## Protein abundance in human OECM-1 oral squamous cell carcinoma cells grown alone (rows 1–303 of 6676)

OECM-1 is a human cell line derived from an oral squamous cell carcinoma. These are whole cells cultured on their own, serving as the baseline in a study of how co-culture with M2-like macrophages, made from the THP-1 monocytic line, alters the cancer cells.

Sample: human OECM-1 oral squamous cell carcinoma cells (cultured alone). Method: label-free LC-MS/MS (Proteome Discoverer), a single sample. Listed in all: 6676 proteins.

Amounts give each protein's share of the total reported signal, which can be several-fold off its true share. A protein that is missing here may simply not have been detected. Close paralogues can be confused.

Rank	Symbol	Protein	Amount (%)
1	ACTG1	Actin, cytoplasmic 2	4.5
2	HSP90AA1	Heat shock protein HSP 90-alpha	2.4
3	ENO1	Alpha-enolase	2.2
4	GAPDH	Glyceraldehyde-3-phosphate dehydrogenase	2
5	ALDOA	Fructose-bisphosphate aldolase A	1.5
6	EEF1A1	Elongation factor 1-alpha 1	1.4
7	PGK1	Phosphoglycerate kinase 1	1.3
8	EEF2	Elongation factor 2	1.2
9	PKM	Pyruvate kinase PKM	1.2
10	HSPA8	Heat shock cognate 71 kDa protein	1.2
11	TUBB4B	Tubulin beta-4B chain	1.1
12	LDHA	L-lactate dehydrogenase A chain	1.1
13	TUBA1C	Tubulin alpha-1C chain	0.98
14	ANXA2	Annexin A2	0.93
15	HSPA1B	Heat shock 70 kDa protein 1B	0.77
16	HSP90AB1	Heat shock protein HSP 90-beta	0.75
17	FLNA	Filamin-A	0.73
18	HSPD1	60 kDa heat shock protein, mitochondrial	0.62
19	ANXA1	Annexin A1	0.61
20	KRT18	Keratin, type I cytoskeletal 18	0.61
21	PRDX1	Peroxiredoxin-1	0.54
22	HSPA5	Endoplasmic reticulum chaperone BiP	0.51
23	HSPB1	Heat shock protein beta-1	0.5
24	ACTN4	Alpha-actinin-4	0.46
25	HSP90B1	Endoplasmin	0.46
26	HNRNPA2B1	Heterogeneous nuclear ribonucleoproteins A2/B1	0.46
27	LMNA	Prelamin-A/C	0.44
28	TPI1	Triosephosphate isomerase	0.44
29	YWHAE	14-3-3 protein epsilon	0.43
30	CFL1	Cofilin-1	0.43
31	MYH9	Myosin-9	0.4
32	TKT	Transketolase	0.39
33	KRT19	Keratin, type I cytoskeletal 19	0.39
34	EEF1G	Elongation factor 1-gamma	0.39
35	EIF4A1	Eukaryotic initiation factor 4A-I	0.36
36	PPIA	Peptidyl-prolyl cis-trans isomerase A	0.36
37	NCL	Nucleolin	0.35
38	VCL	Vinculin	0.33
39	AKR1B1	Aldo-keto reductase family 1 member B1	0.32
40	PFN1	Profilin-1	0.31
41	HNRNPA1	Heterogeneous nuclear ribonucleoprotein A1	0.31
42	AHNAK	Neuroblast differentiation-associated protein AHNAK	0.31
43	MSN	Moesin	0.3
44	H4C1	Histone H4	0.3
45	PSMD11	26S proteasome non-ATPase regulatory subunit 11	0.29
46	LDHB	L-lactate dehydrogenase B chain	0.29
47	GPI	Glucose-6-phosphate isomerase	0.28
48	PDIA3	Protein disulfide-isomerase A3	0.28
49	DYNC1H1	Cytoplasmic dynein 1 heavy chain 1	0.27
50	RPL4	Large ribosomal subunit protein uL4	0.27
51	CCT5	T-complex protein 1 subunit epsilon	0.27
52	RACK1	Small ribosomal subunit protein RACK1	0.26
53	TUBB	Tubulin beta chain	0.25
54	H2BC18	Histone H2B type 2-F	0.25
55	PGAM1	Phosphoglycerate mutase 1	0.24
56	RAN	GTP-binding nuclear protein Ran	0.24
57	ANXA5	Annexin A5	0.24
58	CLTC	Clathrin heavy chain 1	0.23
59	RPS3A	Small ribosomal subunit protein eS1	0.23
60	NME2	Nucleoside diphosphate kinase B	0.23
61	HSD17B4	Peroxisomal multifunctional enzyme type 2	0.22
62	CCT8	T-complex protein 1 subunit theta	0.22
63	RPS4X	Small ribosomal subunit protein eS4, X isoform	0.22
64	YWHAZ	14-3-3 protein zeta/delta	0.22
65	GSTP1	Glutathione S-transferase P	0.21
66	HNRNPK	Heterogeneous nuclear ribonucleoprotein K	0.21
67	HNRNPU	Heterogeneous nuclear ribonucleoprotein U	0.2
68	RPS9	Small ribosomal subunit protein uS4	0.2
69	CALR	Calreticulin	0.2
70	CCT3	T-complex protein 1 subunit gamma	0.19
71	RPS3	Small ribosomal subunit protein uS3	0.19
72	TAGLN2	Transgelin-2	0.19
73	CCT2	T-complex protein 1 subunit beta	0.19
74	PRDX6	Peroxiredoxin-6	0.19
75	HNRNPM	Heterogeneous nuclear ribonucleoprotein M	0.19
76	EIF4A3	Eukaryotic initiation factor 4A-III	0.19
77	G6PD	Glucose-6-phosphate 1-dehydrogenase	0.19
78	FLNB	Filamin-B	0.18
79	FASN	Fatty acid synthase	0.18
80	RPS27A	Ubiquitin-ribosomal protein eS31 fusion protein	0.18
81	HNRNPC	Heterogeneous nuclear ribonucleoproteins C1/C2	0.18
82	TUFM	Elongation factor Tu, mitochondrial	0.18
83	H2AC20	Histone H2A type 2-C	0.18
84	GANAB	Neutral alpha-glucosidase AB	0.18
85	ACLY	ATP-citrate synthase	0.18
86	SLC25A6	ADP/ATP translocase 3	0.18
87	RPSA	Small ribosomal subunit protein uS2	0.18
88	RPS2	Small ribosomal subunit protein uS5	0.18
89	P4HB	Protein disulfide-isomerase	0.18
90	MDH2	Malate dehydrogenase, mitochondrial	0.18
91	RPL6	Large ribosomal subunit protein eL6	0.17
92	NPM1	Nucleophosmin	0.17
93	SERPINH1	Serpin H1	0.17
94	PLEC	Plectin	0.17
95	CTTN	Src substrate cortactin	0.17
96	CCT4	T-complex protein 1 subunit delta	0.16
97	CANX	Calnexin	0.16
98	ACTN1	Alpha-actinin-1	0.16
99	CSE1L	Exportin-2	0.16
100	CAP1	Adenylyl cyclase-associated protein 1	0.16
101	VCP	Transitional endoplasmic reticulum ATPase	0.16
102	HSPH1	Heat shock protein 105 kDa	0.15
103	TFRC	Transferrin receptor protein 1	0.15
104	RPL7	Large ribosomal subunit protein uL30	0.15
105	PABPC1	Polyadenylate-binding protein 1	0.15
106	CCT7	T-complex protein 1 subunit eta	0.15
107	PLS3	Plastin-3	0.15
108	RPLP0	Large ribosomal subunit protein uL10	0.15
109	PTBP1	Polypyrimidine tract-binding protein 1	0.15
110	AHCY	Adenosylhomocysteinase	0.15
111	RPL7A	Large ribosomal subunit protein eL8	0.15
112	CCT6A	T-complex protein 1 subunit zeta	0.15
113	STIP1	Stress-induced-phosphoprotein 1	0.15
114	CD44	CD44 antigen	0.14
115	TCP1	T-complex protein 1 subunit alpha	0.14
116	KPNB1	Importin subunit beta-1	0.14
117	VIM	Vimentin	0.14
118	GOT2	Aspartate aminotransferase, mitochondrial	0.14
119	PA2G4	Proliferation-associated protein 2G4	0.13
120	EIF5A	Eukaryotic translation initiation factor 5A-1	0.13
121	PPIB	Peptidyl-prolyl cis-trans isomerase B	0.13
122	MAGEA4	Melanoma-associated antigen 4	0.13
123	RPS8	Small ribosomal subunit protein eS8	0.13
124	PAICS	Bifunctional phosphoribosylaminoimidazole carboxylase/phosphoribosylaminoimidazole succinocarboxamide synthetase	0.13
125	HNRNPD	Heterogeneous nuclear ribonucleoprotein D0	0.13
126	RPS16	Small ribosomal subunit protein uS9	0.13
127	GDI2	Rab GDP dissociation inhibitor beta	0.13
128	EZR	Ezrin	0.12
129	HNRNPH1	Heterogeneous nuclear ribonucleoprotein H	0.12
130	MTHFD1	C-1-tetrahydrofolate synthase, cytoplasmic	0.12
131	EIF4G1	Eukaryotic translation initiation factor 4 gamma 1	0.12
132	HSPA9	Stress-70 protein, mitochondrial	0.12
133	PSMD2	26S proteasome non-ATPase regulatory subunit 2	0.12
134	ATP5F1B	ATP synthase F(1) complex subunit beta, mitochondrial	0.12
135	TXNRD1	Thioredoxin reductase 1, cytoplasmic	0.12
136	FLNC	Filamin-C	0.12
137	ALDOC	Fructose-bisphosphate aldolase C	0.12
138	LRPPRC	Leucine-rich PPR motif-containing protein, mitochondrial	0.12
139	RPS18	Small ribosomal subunit protein uS13	0.12
140	SYNCRIP	Heterogeneous nuclear ribonucleoprotein Q	0.12
141	HMGB1	High mobility group protein B1	0.12
142	DDX39B	Spliceosome RNA helicase DDX39B	0.12
143	PLP2	Proteolipid protein 2	0.12
144	DHX9	ATP-dependent RNA helicase A	0.12
145	TALDO1	Transaldolase	0.11
146	EPRS1	Bifunctional glutamate/proline--tRNA ligase	0.11
147	CLIC1	Chloride intracellular channel protein 1	0.11
148	XRCC6	X-ray repair cross-complementing protein 6	0.11
149	IQGAP1	Ras GTPase-activating-like protein IQGAP1	0.11
150	MYOF	Myoferlin	0.11
151	XRCC5	X-ray repair cross-complementing protein 5	0.11
152	DDX5	Probable ATP-dependent RNA helicase DDX5	0.11
153	VDAC2	Non-selective voltage-gated ion channel VDAC2	0.11
154	WDR1	WD repeat-containing protein 1	0.11
155	PPP2R1A	Serine/threonine-protein phosphatase 2A 65 kDa regulatory subunit A alpha isoform	0.11
156	PPA1	Inorganic pyrophosphatase	0.11
157	RPL18	Large ribosomal subunit protein eL18	0.11
158	YWHAB	14-3-3 protein beta/alpha	0.11
159	RPS11	Small ribosomal subunit protein uS17	0.11
160	HNRNPA3	Heterogeneous nuclear ribonucleoprotein A3	0.11
161	COTL1	Coactosin-like protein	0.11
162	H3-4	Histone H3.1t	0.1
163	NPEPPS	Puromycin-sensitive aminopeptidase	0.1
164	IMPDH2	Inosine-5'-monophosphate dehydrogenase 2	0.1
165	RPL10A	Large ribosomal subunit protein uL1	0.1
166	KARS1	Lysine--tRNA ligase	0.1
167	RPL5	Large ribosomal subunit protein uL18	0.1
168	RPS13	Small ribosomal subunit protein uS15	0.099
169	ATP5F1A	ATP synthase F(1) complex subunit alpha, mitochondrial	0.097
170	ATP1A1	Sodium/potassium-transporting ATPase subunit alpha-1	0.095
171	HNRNPL	Heterogeneous nuclear ribonucleoprotein L	0.093
172	SFPQ	Splicing factor, proline- and glutamine-rich	0.093
173	NUDC	Nuclear migration protein nudC	0.093
174	RPL13	Large ribosomal subunit protein eL13	0.092
175	PRDX2	Peroxiredoxin-2	0.092
176	EIF3A	Eukaryotic translation initiation factor 3 subunit A	0.091
177	HSPA4	Heat shock 70 kDa protein 4	0.091
178	UBA1	Ubiquitin-like modifier-activating enzyme 1	0.091
179	RPN1	Dolichyl-diphosphooligosaccharide--protein glycosyltransferase subunit 1	0.09
180	RPS5	Small ribosomal subunit protein uS7	0.09
181	TUBA4A	Tubulin alpha-4A chain	0.089
182	CACYBP	Calcyclin-binding protein	0.089
183	YWHAH	14-3-3 protein eta	0.089
184	NONO	Non-POU domain-containing octamer-binding protein	0.089
185	LRRC59	Leucine-rich repeat-containing protein 59	0.088
186	MACF1	Microtubule-actin cross-linking factor 1, isoforms 1/2/3/4/5	0.087
187	ILF3	Interleukin enhancer-binding factor 3	0.086
188	FSCN1	Fascin	0.086
189	PARK7	Parkinson disease protein 7	0.086
190	PCBP1	Poly(rC)-binding protein 1	0.085
191	SHMT2	Serine hydroxymethyltransferase, mitochondrial	0.085
192	RPS19	Small ribosomal subunit protein eS19	0.083
193	YWHAQ	14-3-3 protein theta	0.083
194	SPTAN1	Spectrin alpha chain, non-erythrocytic 1	0.083
195	VDAC1	Non-selective voltage-gated ion channel VDAC1	0.082
196	PHB2	Prohibitin-2	0.082
197	RPS6	Small ribosomal subunit protein eS6	0.081
198	FKBP4	Peptidyl-prolyl cis-trans isomerase FKBP4	0.081
199	RNH1	Ribonuclease inhibitor	0.081
200	MAPRE1	Microtubule-associated protein RP/EB family member 1	0.08
201	ATIC	Bifunctional purine biosynthesis protein ATIC	0.08
202	PRKDC	DNA-dependent protein kinase catalytic subunit	0.079
203	ANXA3	Annexin A3	0.079
204	IARS1	Isoleucine--tRNA ligase, cytoplasmic	0.079
205	LMNB2	Lamin-B2	0.079
206	AARS1	Alanine--tRNA ligase, cytoplasmic	0.078
207	PFKP	ATP-dependent 6-phosphofructokinase, platelet type	0.078
208	EIF2S3	Eukaryotic translation initiation factor 2 subunit 3	0.078
209	PEBP1	Phosphatidylethanolamine-binding protein 1	0.078
210	CTNNA1	Catenin alpha-1	0.078
211	RPL8	Large ribosomal subunit protein uL2	0.077
212	PPP1CA	Serine/threonine-protein phosphatase PP1-alpha catalytic subunit	0.077
213	RARS1	Arginine--tRNA ligase, cytoplasmic	0.077
214	RPS15A	Small ribosomal subunit protein uS8	0.076
215	PCNA	Proliferating cell nuclear antigen	0.076
216	TUBA1A	Tubulin alpha-1A chain	0.076
217	SPTBN1	Spectrin beta chain, non-erythrocytic 1	0.076
218	IDH1	Isocitrate dehydrogenase [NADP] cytoplasmic	0.075
219	TARS1	Threonine--tRNA ligase 1, cytoplasmic	0.075
220	RPS7	Small ribosomal subunit protein eS7	0.075
221	SFN	14-3-3 protein sigma	0.074
222	CRABP2	Cellular retinoic acid-binding protein 2	0.074
223	CDK1	Cyclin-dependent kinase 1	0.073
224	PHB1	Prohibitin 1	0.073
225	EHD1	EH domain-containing protein 1	0.073
226	EEF1D	Elongation factor 1-delta	0.073
227	KPNA2	Importin subunit alpha-1	0.073
228	CAPZA1	F-actin-capping protein subunit alpha-1	0.072
229	GLO1	Lactoylglutathione lyase	0.072
230	SSB	Lupus La protein	0.071
231	NAMPT	Nicotinamide phosphoribosyltransferase	0.071
232	RPL12	Large ribosomal subunit protein uL11	0.071
233	ATP2A2	Sarcoplasmic/endoplasmic reticulum calcium ATPase 2	0.071
234	MATR3	Matrin-3	0.071
235	PGD	6-phosphogluconate dehydrogenase, decarboxylating	0.071
236	PLIN3	Perilipin-3	0.069
237	FH	Fumarate hydratase, mitochondrial	0.069
238	RCC2	Protein RCC2	0.069
239	SLC3A2	Amino acid transporter heavy chain SLC3A2	0.069
240	GCN1	Stalled ribosome sensor GCN1	0.068
241	TLN1	Talin-1	0.068
242	PDIA6	Protein disulfide-isomerase A6	0.068
243	CAPZB	F-actin-capping protein subunit beta	0.068
244	TRIM28	Transcription intermediary factor 1-beta	0.068
245	YBX1	Y-box-binding protein 1	0.067
246	PSMC2	26S proteasome regulatory subunit 7	0.067
247	MDH1	Malate dehydrogenase, cytoplasmic	0.067
248	YWHAG	14-3-3 protein gamma	0.067
249	PSMA1	Proteasome subunit alpha type-1	0.067
250	CTNND1	Catenin delta-1	0.066
251	VPS35	Vacuolar protein sorting-associated protein 35	0.066
252	XPO1	Exportin-1	0.066
253	DNM1L	Dynamin-1-like protein	0.066
254	PRDX4	Peroxiredoxin-4	0.065
255	PSMA7	Proteasome subunit alpha type-7	0.065
256	RPS10	Small ribosomal subunit protein eS10	0.065
257	EIF2S1	Eukaryotic translation initiation factor 2 subunit 1	0.065
258	DDX3X	ATP-dependent RNA helicase DDX3X	0.065
259	PCBP2	Poly(rC)-binding protein 2	0.064
260	RPL27	Large ribosomal subunit protein eL27	0.064
261	KCTD10	BTB/POZ domain-containing adapter for CUL3-mediated RhoA degradation protein 3	0.064
262	IPO5	Importin-5	0.064
263	PDCD6IP	Programmed cell death 6-interacting protein	0.064
264	RPL10	Large ribosomal subunit protein uL16	0.063
265	YARS1	Tyrosine--tRNA ligase, cytoplasmic	0.063
266	SF3B3	Splicing factor 3B subunit 3	0.063
267	CAND1	Cullin-associated NEDD8-dissociated protein 1	0.063
268	HDHD5	Haloacid dehalogenase-like hydrolase domain-containing 5	0.063
269	DDX21	Nucleolar RNA helicase 2	0.063
270	DARS1	Aspartate--tRNA ligase, cytoplasmic	0.062
271	RPL3	Large ribosomal subunit protein uL3	0.062
272	TRAP1	Heat shock protein 75 kDa, mitochondrial	0.062
273	RPL23A	Large ribosomal subunit protein uL23	0.061
274	BCAP31	B-cell receptor-associated protein 31	0.061
275	QARS1	Glutamine--tRNA ligase	0.061
276	RPL17	Large ribosomal subunit protein uL22	0.061
277	SLC25A5	ADP/ATP translocase 2	0.061
278	HADHA	Trifunctional enzyme subunit alpha, mitochondrial	0.061
279	RPS20	Small ribosomal subunit protein uS10	0.061
280	P4HA1	Prolyl 4-hydroxylase subunit alpha-1	0.061
281	G3BP1	Ras GTPase-activating protein-binding protein 1	0.06
282	PRPF19	Pre-mRNA-processing factor 19	0.06
283	PSMD13	26S proteasome non-ATPase regulatory subunit 13	0.059
284	RPL13A	Large ribosomal subunit protein uL13	0.059
285	TGM2	Protein-glutamine gamma-glutamyltransferase 2	0.059
286	KRT1	Keratin, type II cytoskeletal 1	0.059
287	PSMC1	26S proteasome regulatory subunit 4	0.058
288	LMAN2	Vesicular integral-membrane protein VIP36	0.058
289	VARS1	Valine--tRNA ligase	0.058
290	KHSRP	Far upstream element-binding protein 2	0.058
291	EIF3I	Eukaryotic translation initiation factor 3 subunit I	0.058
292	EIF3B	Eukaryotic translation initiation factor 3 subunit B	0.057
293	DHX15	ATP-dependent RNA helicase DHX15	0.057
294	ILF2	Interleukin enhancer-binding factor 2	0.057
295	RBBP7	Histone-binding protein RBBP7	0.057
296	EIF2S2	Eukaryotic translation initiation factor 2 subunit 2	0.056
297	KTN1	Kinectin	0.056
298	ELAVL1	ELAV-like protein 1	0.056
299	PSMA6	Proteasome subunit alpha type-6	0.056
300	TPR	Nucleoprotein TPR	0.056
301	SND1	Staphylococcal nuclease domain-containing protein 1	0.055
302	AHSA1	Activator of 90 kDa heat shock protein ATPase homolog 1	0.055
303	RUVBL2	RuvB-like 2	0.055

The most abundant proteins are cytoplasmic actin, tubulins, glycolytic enzymes (enolase, GAPDH, aldolase A, phosphoglycerate kinase, pyruvate kinase, lactate dehydrogenase A), translation elongation factors and heat shock chaperones, as expected for a proliferating carcinoma line. The simple-epithelium keratins 18 and 19 rank high, alongside annexins A1 and A2.